Sulfhydryl oxidase 1 (Qsox1) in Mus musculus

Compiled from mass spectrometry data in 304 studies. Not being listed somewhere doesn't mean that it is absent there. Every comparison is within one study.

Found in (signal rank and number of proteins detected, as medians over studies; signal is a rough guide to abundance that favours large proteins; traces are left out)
  seminal vesicle fluid [#12 of 530 (2 studies, 7 to 16)]
  tear fluid [#30 of 1300 (2 studies, 22 to 37)]
  ascites [#79 of 1500 (2 studies)]
  synovial fluid [#94 of 2000 (1 study)]
  amniotic fluid [#54 of 530 (1 study)]
  saliva [#130 of 2700 (1 study)]
  afferent mesenteric lymph [#63 of 330 (1 study)]
  efferent mesenteric lymph [#68 of 350 (1 study)]
  cerebrospinal fluid [#120 of 900 (8 studies, middle half 94 to 140)]
  bronchoalveolar lavage fluid [#130 of 1100 (3 studies, 71 to 140)]
  blood plasma (Mus musculus with Candida albicans) [#84 of 450 (1 study)]
  blood serum [#86 of 430 (6 studies, 39 to 120)]
  blood plasma [#94 of 450 (20 studies, middle half 81 to 120)]
  urine [#110 of 580 (7 studies, 29 to 150)]
  visceral adipose tissue [#470 of 6300 (2 studies, 400 to 540)]
  feces (microbial community with Mus musculus) [#170 of 750 (1 study)]
  bloodstream-form parasites (Trypanosoma brucei brucei with Mus musculus) [#500 of 5300 (1 study)]
  seminal vesicle [#180 of 560 (1 study)]
  oral lavage [#110 of 200 (1 study)]
  subcutaneous adipose tissue [#660 of 6200 (2 studies, 510 to 820)]
  blood myeloid cells [#750 of 6000 (1 study)]
  pancreatic islets [#1100 of 7200 (4 studies, 480 to 1900)]
  bone marrow neutrophils [#810 of 4000 (3 studies, 560 to 960)]
  lacrimal gland [#490 of 1500 (1 study)]
  sperm [#850 of 4200 (3 studies, 520 to 1300)]
  prostate [#860 of 3100 (2 studies, 320 to 1400)]
  intestinal epithelial cells [#1400 of 7300 (1 study)]
  adipose tissue [#1300 of 6500 (1 study)]
  calvaria [#1100 of 4600 (1 study)]
  Paneth cells (Mus musculus with Salmonella enterica) [#1300 of 4600 (1 study)]
  intestinal organoids [#1400 of 5300 (2 studies, 1000 to 1800)]
  paw skin [#1600 of 6900 (2 studies, 1600 to 1700)]
  Paneth cells [#1300 of 4600 (1 study)]
  intestinal crypts [#1300 of 4100 (1 study)]
  distal colon [#1600 of 6000 (1 study)]
  gastric epithelial cells [#1400 of 4400 (1 study)]
  subcutaneous white adipose tissue [#1700 of 6100 (3 studies, 670 to 2100)]
  lung [#1800 of 6300 (13 studies, middle half 1200 to 2500)]
  cecal submucosal edema [#1000 of 2100 (1 study)]
  lung neutrophils [#1500 of 4000 (2 studies, 1200 to 1700)]
  proximal colon [#1800 of 5900 (1 study)]
  jejunum [#1800 of 5400 (3 studies, 1000 to 4100)]
  epididymal white adipose tissue [#1800 of 5500 (4 studies, 850 to 2600)]
  pancreatic epithelial cells [#1800 of 5400 (1 study)]
  small intestine [#2000 of 6900 (1 study)]
  pelvis [#2000 of 6100 (1 study)]
  ileum [#2000 of 6100 (1 study)]
  stomach [#2300 of 7700 (3 studies, 1400 to 4000)]
  colon [#1700 of 3900 (9 studies, middle half 1400 to 2000)]
  thoracic aorta [#2400 of 7900 (1 study)]
  forearm bone [#2200 of 6400 (1 study)]
  submandibular gland [#1700 of 3900 (1 study)]
  MIN6 cells [#2500 of 8300 (1 study)]
  intestine [#2200 of 6000 (4 studies, 1100 to 3400)]
  femur [#2200 of 6200 (1 study)]
  pancreas [#2400 of 7400 (2 studies, 2000 to 2900)]
  lung tumor [#1900 of 4400 (1 study)]
  skin [#1500 of 2600 (4 studies, 640 to 1900)]
  gonadal adipose tissue [#2300 of 6400 (1 study)]
  sublingual gland [#1800 of 3900 (1 study)]
  heart [#2000 of 4700 (13 studies, middle half 1800 to 2800)]
  diaphragm [#2300 of 6100 (1 study)]
  right atrium [#2300 of 5500 (2 studies, 2000 to 2600)]
  small intestine epithelium [#2000 of 4200 (2 studies, 1700 to 2300)]
  sciatic nerve [#2500 of 6400 (5 studies, 1600 to 2800)]
  neuroblastoma tumor [#2800 of 8200 (2 studies, 2700 to 2900)]
  heart left ventricle [#2200 of 4700 (2 studies, 1600 to 2700)]
  cardiomyocytes [#2400 of 5500 (1 study)]
  ovary [#2600 of 6900 (2 studies, 1800 to 3500)]
  left atrium [#2300 of 5300 (2 studies, 2000 to 2600)]
  pancreatic ductal adenocarcinoma xenograft (Homo sapiens with Mus musculus) [#1700 of 2800 (1 study)]
  back skin [#1900 of 3600 (1 study)]
  colon epithelial cells [#2700 of 6800 (3 studies, 2100 to 3100)]
  bone marrow [#2600 of 6200 (3 studies, 1400 to 2700)]
  forepaw [#2000 of 3500 (1 study)]
  alveolar type 2 cells [#2100 of 3700 (1 study)]
  testis [#2800 of 6600 (6 studies, 1100 to 4700)]
  NCU10K cells [#2100 of 3600 (1 study)]
  kidney [#2700 of 6000 (15 studies, middle half 2300 to 3900)]
  mammary xenograft tumor (Homo sapiens with Mus musculus) [#3200 of 8100 (1 study)]
  embryo head [#3100 of 7400 (1 study)]
  heart infarct border zone [#2000 of 2900 (1 study)]
  tendon [#2200 of 3600 (1 study)]
  brown adipose tissue [#2800 of 5300 (6 studies, 800 to 3500)]
  aorta [#2500 of 4400 (3 studies, 2000 to 2700)]
  cecum [#2500 of 4200 (1 study)]
  colon epithelium (Mus musculus with Citrobacter rodentium) [#3200 of 6300 (1 study)]
  retina [#3600 of 7700 (1 study)]
  liver [#3100 of 5800 (41 studies, middle half 2600 to 3600)]
  left ventricle [#2900 of 4900 (4 studies, 2800 to 3000)]
  nucleus pulposus [#2700 of 4300 (1 study)]
  skeletal muscle [#3200 of 5600 (4 studies, 1800 to 3600)]
  soleus muscle [#2900 of 4500 (4 studies, 1600 to 3100)]
  embryonic fibroblasts [#3600 of 6800 (8 studies, middle half 3300 to 4700)]
  right ventricle [#3100 of 4900 (3 studies, 2700 to 3200)]
  hepatocytes [#3700 of 7100 (2 studies, 3500 to 4000)]
  podocytes [#3800 of 7400 (1 study)]
  cortex [#3700 of 6700 (1 study)]
  quadriceps muscle [#3100 of 4700 (2 studies, 2600 to 3700)]
  lung fibroblasts [#3900 of 7100 (1 study)]
  spleen [#4100 of 7800 (8 studies, middle half 3100 to 4500)]
  brain [#4300 of 8300 (2 studies, 3500 to 5000)]
  tenocytes [#3900 of 6200 (1 study)]
  hippocampus [#4300 of 7100 (2 studies, 3800 to 4800)]
  cardiac outflow tract [#4000 of 6200 (1 study)]
  C2C12 cells [#4400 of 7200 (1 study)]
  dorsal root ganglion [#4900 of 8800 (2 studies, 4500 to 5300)]
  mini-oocytes [#4100 of 6000 (1 study)]
  fibroblasts [#4700 of 7900 (1 study)]
  splenic red pulp macrophages [#4200 of 6400 (1 study)]
  cerebral cortex [#4600 of 6800 (1 study)]
  cultured microglia [#4700 of 7000 (1 study)]
  round spermatids [#4700 of 7000 (1 study)]
  large intestine [#4900 of 7300 (1 study)]
  primary neurons [#5600 of 9200 (1 study)]
  thymus [#5200 of 7900 (2 studies, 5000 to 5400)]

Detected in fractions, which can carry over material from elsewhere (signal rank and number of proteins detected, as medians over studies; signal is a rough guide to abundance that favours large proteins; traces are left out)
  8661 pancreatic cancer cells, culture medium [#24 of 2600 (1 study)]
  reprogrammed hepatocytes, culture medium [#32 of 1700 (1 study)]
  9091 pancreatic cancer cells, culture medium [#45 of 2700 (1 study)]
  embryonic fibroblasts, culture medium [#55 of 2300 (2 studies, 53 to 57)]
  pancreatic cancer cells, culture medium [#78 of 2800 (1 study)]
  primary hepatocytes, culture medium [#120 of 2900 (1 study)]
  SCLC cells, extracellular vesicles [#120 of 2300 (1 study)]
  brain endothelial cells, culture medium [#120 of 2000 (1 study)]
  blood serum, depleted of abundant proteins [#76 of 760 (4 studies, 49 to 170)]
  cerebrospinal fluid, depleted of abundant proteins [#42 of 220 (1 study)]
  astrocytes, culture medium [#180 of 3400 (1 study)]
  Renca cells, extracellular vesicles [#91 of 840 (1 study)]
  blood serum, HDL [#88 of 610 (1 study)]
  dermal fibroblasts, culture medium [#83 of 510 (3 studies, 36 to 110)]
  blood serum, glycoprotein enrichment [#97 of 600 (1 study)]
  C2C12 myotubes, culture medium [#150 of 1200 (1 study)]
  3T3-J2 fibroblasts, culture medium [#140 of 1100 (1 study)]
  blood plasma, extracellular vesicles [#180 of 1500 (3 studies, 140 to 290)]
  cancer-associated fibroblasts, culture medium [#310 of 3400 (1 study)]
  MC38 cells, culture medium [#250 of 1800 (1 study)]
  bone marrow neutrophils, neutrophil extracellular traps (Mus musculus with SFTS virus) [#540 of 4200 (1 study)]
  Tm1 cells, culture medium [#260 of 940 (1 study)]
  cortical cultures, culture medium [#470 of 2500 (1 study)]
  bone marrow c-Kit+ cells, culture medium [#310 of 1000 (1 study)]
  MIN6 cells, culture medium [#310 of 1100 (1 study)]
  liver, extracellular matrix [#700 of 2800 (1 study)]
  bone marrow neutrophils, neutrophil extracellular traps [#990 of 4600 (1 study)]
  pancreas, soluble fraction [#1200 of 4000 (1 study)]
  gonadal white adipocytes, culture medium [#1800 of 6900 (1 study)]
  bone marrow, cytoplasm [#2300 of 8000 (1 study)]

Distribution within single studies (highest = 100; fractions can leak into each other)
  right atrium 100, left atrium 87, right ventricle 42, left ventricle 33
  kidney 100, liver 96, brain 52
  kidney 100, liver 95, brain 45
  subcutaneous white adipose tissue 100, gonadal adipose tissue 82, bone marrow 65, lung 56, down to brain 18
  paw skin 100, sciatic nerve 56, dorsal root ganglion 23, dorsal spinal cord 3
  fractions of 4T1 cells: 2800 g pellet 100, motile vesicles 77, large extracellular vesicles 30, small extracellular vesicles 21, down to blebbisomes 6

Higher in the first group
  low-quality vs standard-quality feeder layer, medium at 6 h — conditioned medium of lethally irradiated mouse 3T3-J2 fibroblast feeder cells — 2.6× (n=3)
  low-quality vs standard-quality feeder layer, medium at 16 h — conditioned medium of lethally irradiated mouse 3T3-J2 fibroblast feeder cells — 4× (n=3)
  high-fat diet vs regular chow diet, 6 months — aorta of Ldlr-deficient mice — 4× (n=4)
  Candida albicans infection vs naive, in wild-type mice — blood plasma of C57BL/6J wild-type mice — 3.6× (n=6)
  Candida albicans infection vs naive, in TCRα-deficient mice — blood plasma of TCRα-deficient mice — 1.7× (n=6)
  yeast infection (72 h) vs naive, in wild-type mice — blood plasma of 8-week-old C57BL/6J wild-type mice — 3.6× (n=6)
  yeast infection (72 h) vs naive, in TCRα-knockout mice — blood plasma of 8-week-old TCRα-knockout mice — 1.7× (n=6)
  4 weeks vs 1 week of age — brain of C57BL/6J mice — 2.5× (n=9)
  C. rodentium-attached vs non-attached cells, wild-type infection at 6 dpi — EpCAM+ colonic epithelial cells sorted from distal colon of C57BL/6 mice — 1.8× (n=3)
  C. rodentium-attached vs non-attached cells, CRM12 infection at 6 dpi — EpCAM+ colonic epithelial cells sorted from distal colon of C57BL/6 mice — 1.6× (n=3)
  CYLD-deficient vs wild-type, day 3 of reprogramming — mouse embryonic fibroblasts and early iPSC colonies during reprogramming with Yamanaka factors — 2.5× (n=3)
  high-fat diet-induced obesity vs chow-fed control — inguinal white adipose tissue of adult male C57BL/6J mice — 1.5× (n=5)
  differentiated enterocyte-like state (Wnt inhibition with IWP-2) vs crypt-like state (Wnt stimulation with CHIR99021) — mini-gut organoids grown from mouse Lgr5+ intestinal stem cells in Matrigel — 3.5× (n=3)
  differentiated (Wnt inhibition, IWP-2) vs crypt-like (Wnt stimulation, CHIR99021) — mini-gut organoids grown in Matrigel from mouse Lgr5+ intestinal stem cells — 3.6× (n=3)
  unilateral ureteral obstruction vs sham operation — kidney of adult mice — 2.7× (n=5)
  sepsis-associated acute kidney injury vs sepsis without kidney injury, both 24 h after LPS — kidney of adult male C57BL/6 mice — 1.9× (n=6)
  ischemia-reperfusion injury vs sham, both on control diet — kidney of male mice — 3.6× (n=3)
  ischemia-reperfusion injury vs sham, both on methionine-deprived diet — kidney of male mice — 3.4× (n=3)
  advanced NASH (fibrotic) vs normal — liver of mice — 2.1× (n=8)
  C26 tumour-bearing cachexia vs PBS control, both vehicle-treated — liver of adult male CD2F1 mice — 2.2× (n=4)
  LPS vs saline control — lung of adult male C57BL/6 mice — 1.9× (n=3)
  LPS plus insulin vs saline control — lung of adult male C57BL/6 mice — 1.8× (n=3)
  bleomycin (21 days) vs PBS, in wild type — lung of adult C57BL/6J mice — 1.4× (n=3)
  IL-4 vs untreated — cultured primary mouse mast cells — 1.6× (n=4)
  IgE and IL-4 vs untreated — cultured primary mouse mast cells — 1.9× (n=4)
  IL-4 and IL-33 vs untreated — cultured primary mouse mast cells — 1.6× (n=4)
  IgE, IL-4 and IL-33 vs untreated — cultured primary mouse mast cells — 2.1× (n=4)
  day 21 vs day 7 of osteogenic differentiation — matrix vesicles isolated from extracellular matrix of MC3T3-E1 mouse osteoblast cultures — 1.8× (n=3)
  4F mini-oocytes (day 21) vs in vivo fully grown oocytes — oocyte-like cells (mini-oocytes) induced in culture from mouse embryonic stem cells vs fully grown oocytes collected from ovaries of mice — 1.7× (n=3)
  cerulein-induced acute pancreatitis vs sham — pancreas of mice — 2.2× (n=6)
  iRhom1 knockout vs wild type — secretome of primary mouse neurons in culture — 1.5× (n=6)
  hormone pellet (8 weeks) vs untreated — prostate tissue of mice — 7.4× (n=7)
  round spermatids vs late diplotene spermatocytes — sorted male germ cells from mouse testis — 1.8× (n=3)
  skin incision vs sham — skin of mice — 2.3× (n=3)
  imiquimod with vehicle gel vs vehicle gel only — back skin of adult mice — 1.7× (n=6)
  zygotene vs leptotene spermatocytes — sorted male germ cells from mouse testis — 3.5× (n=3)
  early pachytene vs zygotene spermatocytes — sorted male germ cells from mouse testis — 2.4× (n=3)
  human aromatase overexpression (AROM+) vs wild type — testis of 11-month-old male mice — 3.2× (n=3)
  NHWD870 (4 mg/kg, 3 weeks) vs untreated — testis of six-week-old male C57 mice — 1.3× (n=3)
  proximal tubule megalin deletion vs Cre-negative control, before cardiac arrest and CPR — 24 h urine collections from adult LRP2(fl/fl);apoE-Cre mice — 4× (n=2)
  4 weeks of hormone pellet vs before treatment — urine of mice — 4.3× (n=8)

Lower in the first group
  trametinib plus nintedanib (3 days) vs untreated — secreted proteins in concentrated culture supernatant of mouse 9091 pancreatic cancer cells — 3× (n=3)
  trametinib plus nintedanib (7 days) vs untreated — secreted proteins in concentrated culture supernatant of mouse 9091 pancreatic cancer cells — 4.1× (n=3)
  Compound 27 Elovl1 inhibitor (7 days) vs vehicle — membrane fraction of bone marrow cells from INR leukemic mice co-cultured with bone marrow endothelial cells — 1.6× (n=3)
  LPS (10 ng/ml, 24 h) vs untreated — bone marrow-derived macrophages differentiated in vitro with M-CSF from C57BL/6J mice — 1.8× (n=4)
  Emc3 knockout vs floxed control — brown adipose tissue of mice — 1.5× (n=3)
  late G1 (high phospho-Rb) vs G0/early G1 (low phospho-Rb) — activated OT-1 CD8 T cells expanded in culture from mouse lymph nodes, fixed and sorted by cell cycle phase — 1.6× (n=3)
  medium from Atg7 knockout adipocytes vs medium from wild type adipocytes, both on high-fat diet — medium conditioned for 24 h by gonadal white adipose tissue adipocytes from high-fat-diet-fed mice — 3.2× (n=4)
  wild-type Citrobacter rodentium infection vs uninfected — intestinal epithelial cells isolated from the colon of mice — 1.6× (n=2)
  differentiated enterocyte-like state (Wnt inhibition with IWP-2) vs crypt-like state (Wnt stimulation with CHIR99021) — culture medium of mini-gut organoids grown from mouse Lgr5+ intestinal stem cells — 4.8× (n=2)
  Slc6a6 (TauT) knockout vs wild type — Lin-negative leukemia stem cells sorted from spleens of leukemic mice — 1.7× (n=5)
  NPLC0393 vs no NPLC0393, both with CCl4 — liver of male C57BL/6 mice — 1.4× (n=3)
  Adh5 knockout vs wild type, both bleomycin-treated — lung of adult C57BL/6J mice — 1.4× (n=3)
  450 mOsm/l medium vs 350 mOsm/l control, both at 37 °C — quiescent primary lung fibroblasts from mice, grown to confluence in culture — 1.7× (n=2)
  Ndufs4 knockout vs non-targeting control — allograft tumors of mouse melanoma cells grown in C57BL/6 mice — 1.5× (n=4)
  obese-mouse adipocyte EVs (ultracentrifugation) vs vehicle — SILAC heavy-labelled mouse MIN6 insulinoma cells — 1.6× (n=4)
  BB94 vs DMSO — conditioned medium of cultured pancreatic cancer cells derived from KPCP mouse tumors — 1.7× (n=3)
  beta-cell Atg7 knockout vs littermate control — islets of Langerhans from young adult mice — 1.3× (n=3)
  female vs male, in young mice — tear fluid of C57BL/6 mice — 1.8× (n=9)

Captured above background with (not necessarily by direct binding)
  LysoTag (L+) lysosome IP vs control (L-) IP — lysosome immunoprecipitates from liver of adult mice — 34× (n=3)

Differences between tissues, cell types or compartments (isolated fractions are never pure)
  MoVes vs small EVs — extracellular vesicles from mouse 4T1 breast cancer cells — 3.8× higher (n=3)
  MoVes vs large EVs — extracellular vesicles from mouse 4T1 breast cancer cells — 2.1× higher (n=3)
  distal vs proximal colon epithelium — Mus musculus — 1.9× higher (n=4)
  kidney vs brain — Mus musculus — 1.9× higher (n=2)
  kidney vs brain — Mus musculus — 2.2× higher (n=2)
  left atrium vs left ventricle — heart tissue of mice — 2.5× higher (n=3)
  liver vs brain — Mus musculus — 1.8× higher (n=2)
  liver vs brain — Mus musculus — 2.1× higher (n=2)
  lung vs liver, ZT7 — Mus musculus nuclear extract — 5.5× higher (n=3)
  lung vs liver, ZT10 — Mus musculus nuclear extract — 2.8× higher (n=3)
  right atrium vs right ventricle — heart tissue of mice — 2.2× higher (n=3)
  TIS vs parental cell lysate — Mus musculus T-cell blasts — quantified only in CD4 TIS (n=3)
  exosomes vs parental cell lysate — Mus musculus T-cell blasts — quantified only in CD4 exosomes (n=3)
  TIS vs parental cell lysate — Mus musculus T-cell blasts — quantified only in CD8 TIS (n=3)
  exosomes vs parental cell lysate — Mus musculus T-cell blasts — quantified only in CD8 exosomes (n=3)

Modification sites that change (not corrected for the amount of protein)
  T282 O-GalNAc glycosylation (Q8BND5): Galnt3 knockout vs wild type — submandibular gland of six-month-old male mice — 1.4× lower (n=2)
  T563 O-GalNAc glycosylation (Q8BND5): Galnt3 knockout vs wild type — submandibular gland of six-month-old female mice — 1.7× lower (n=2)
  T563 O-GalNAc glycosylation (Q8BND5): Galnt3 knockout vs wild type — submandibular gland of six-month-old male mice — 1.4× lower (n=2)
  T652 O-GalNAc glycosylation (Q8BND5): Galnt3 knockout vs wild type — submandibular gland of six-month-old female mice — 8.6× lower (n=2)
  T652 O-GalNAc glycosylation (Q8BND5): Galnt3 knockout vs wild type — submandibular gland of six-month-old male mice — 1.9× lower (n=2)